## ICR2 – Interactor of constitutive active ROPs 2, chloroplastic, Arabidopsis thaliana

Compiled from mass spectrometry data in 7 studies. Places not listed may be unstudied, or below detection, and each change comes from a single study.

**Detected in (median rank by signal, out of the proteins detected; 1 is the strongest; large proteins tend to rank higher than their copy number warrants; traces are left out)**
- whole plant | #2700 of 10000 (1 study)
- seedling | #2900 of 5800 (2 studies, 2600 to 3200)

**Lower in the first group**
- lon1-1 mutant vs wild type Col-0, in 8-day-old dark-grown seedlings of Arabidopsis thaliana: 2.1× (n=3)
- nitrogen starvation vs control with nitrogen, in atg7 knockout, in Arabidopsis thaliana plants: 2× (n=4)
- nitrogen starvation vs control with nitrogen, in atg8 nine-gene mutant, in Arabidopsis thaliana plants: 2.1× (n=4)

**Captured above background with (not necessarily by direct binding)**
- CASP1-TurboID vs plasma membrane TurboID (SYP122), in streptavidin pull-downs from roots of Arabidopsis thaliana seedlings fed biotin: 4.4× (n=3)
- TurboID-ROP6 pull-down vs TurboID-YFP alone, both IAA-treated, in streptavidin pull-downs from 7-day-old Arabidopsis thaliana seedlings expressing TurboID-Venus-ROP6 vs streptavidin pull-downs from 7-day-old Arabidopsis thaliana seedlings expressing TurboID-YFP: 5.5× (n=3)

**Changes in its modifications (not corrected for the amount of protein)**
- K509 ubiquitination (K-ε-GG) (Q9ZQC5): dexamethasone (10 µM, 6 h, VND7 induction) vs mock, in VND7-VP16-GR line, in 10-day-old Arabidopsis thaliana seedlings: quantified only in VND7 DEX (n=4)